## codA – Cytosine deaminase, Escherichia coli [P25524]

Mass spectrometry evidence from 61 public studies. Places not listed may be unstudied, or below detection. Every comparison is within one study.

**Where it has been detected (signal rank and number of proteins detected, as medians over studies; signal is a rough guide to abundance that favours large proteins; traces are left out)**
* biofilm	#700 of 2100 (2 studies, 660 to 740)
* cultured cells (Escherichia coli with Escherichia virus T7)	#920 of 2700 (1 study)
* cultured cells	#820 of 1800 (51 studies, middle half 540 to 1000)
* cultured cells (Escherichia coli with Eggerthella lenta)	#800 of 1300 (1 study)
* cultured cells (Escherichia coli with Escherichia phage hildybeyeler)	#1200 of 2400 (1 study)

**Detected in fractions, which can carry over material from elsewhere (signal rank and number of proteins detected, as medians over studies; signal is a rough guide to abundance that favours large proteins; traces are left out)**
* cultured cells, soluble high molecular weight fraction	#110 of 1800 (1 study)
* culture medium (Escherichia phage lambda with Escherichia coli)	#230 of 1500 (1 study)
* cultured cells, protein aggregates	#510 of 2400 (1 study)
* cultured cells, soluble fraction	#490 of 2100 (1 study)
* cultured cells, insoluble fraction	#600 of 2100 (1 study)

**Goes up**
* periplasmic hGH production (DsbA signal peptide) vs empty vector, in Escherichia coli W3110 Δrha cells carrying a rhamnose-inducible expression vector, grown in LB: quantified only in DsbA-hGH (n=3)
* periplasmic hGH production (Hbp signal peptide) vs empty vector, in Escherichia coli W3110 Δrha cells carrying a rhamnose-inducible expression vector, grown in LB: quantified only in Hbp-hGH (n=3)
* periplasmic hGH production (PhoA signal peptide) vs empty vector, in Escherichia coli W3110 Δrha cells carrying a rhamnose-inducible expression vector, grown in LB: quantified only in PhoA-hGH (n=3)
* lon E240K suppressor vs rnpA49 parent, both at 30 C, in Escherichia coli K-12 MG1655 cultures: 1.4× (n=2)
* glucose plus casamino acids vs glucose only, strain LY177, in Escherichia coli cells grown in M9 minimal medium: 2.3× (n=3)
* EPEC-0 infection (2 h) vs uninfected, in human SNU-C5 colorectal cancer cells: 13× (n=2)
* EPEC-1 infection (2 h) vs uninfected, in human SNU-C5 colorectal cancer cells: 73× (n=2)
* EPEC-2 infection (2 h) vs uninfected, in human SNU-C5 colorectal cancer cells: 57× (n=2)
* EPEC-1 TirAA infection (2 h) vs uninfected, in human SNU-C5 colorectal cancer cells: 88× (n=2)

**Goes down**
* human serum vs RPMI medium, 2 h, in Escherichia coli clinical strain MS14387 cells: 1.7× (n=6)
* fur deletion vs wild type, anaerobic growth, in uropathogenic Escherichia coli CFT073 cells grown in MOPS glucose minimal medium: 1.5× (n=3)
* miaA deletion vs wild type, in extraintestinal pathogenic Escherichia coli strain UTI89 grown in LB to mid-log phase: quantified only in wild type (n=3)
* rpoB H526Y mutant vs wild type, in Escherichia coli MG1655 cultures grown to mid-log phase: 2× (n=3)
* 2,2'-dipyridyl (iron chelation) vs no chelator, in tusA deletion, in Escherichia coli BW25113 cells grown anaerobically in LB with nitrate: 2× (n=3)
* evolved K4Me1 vs K4e parental strain, during mevalonate production, in engineered formatotrophic Escherichia coli K4 strains carrying the mevalonate pathway plasmid: 2.3× (n=4)
* argR deletion vs wild type, both in glucose plus casamino acids, in Escherichia coli BW25113 cells grown in M9 minimal medium: 1.5× (n=3)
* strain LY177 vs strain BW25113, both in glucose, in Escherichia coli cells grown in M9 minimal medium: 2.1× (n=3)
* Resc4 expression vs natural metC expression, in soluble fraction of E. coli delta metC cells grown in minimal medium to stationary phase: 3.6× (n=3)

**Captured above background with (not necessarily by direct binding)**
* RpoB-SPA pull-down vs untagged K12 mock pull-down, in anti-FLAG pull-downs from Escherichia coli K12 lysate with TEV elution: quantified only in RpoB bait (n=3, technical repeats)

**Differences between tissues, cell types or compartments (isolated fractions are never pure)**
* outer membrane vesicles vs parent whole bacteria, in Escherichia coli cultured cells: 84× lower (n=3)